Danio rerio Lethal(2) giant larvae protein homolog 1 isoform X1 (llgl1)

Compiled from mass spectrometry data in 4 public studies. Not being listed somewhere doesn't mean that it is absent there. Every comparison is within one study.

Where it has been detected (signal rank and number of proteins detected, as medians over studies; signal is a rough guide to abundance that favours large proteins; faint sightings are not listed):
• larval trunk | no. 1500 of 6800 (1 study)
• embryo | no. 2200 of 5700 (2 studies, 1100 to 3300)
• PAC2 cells | no. 2800 of 6400 (1 study)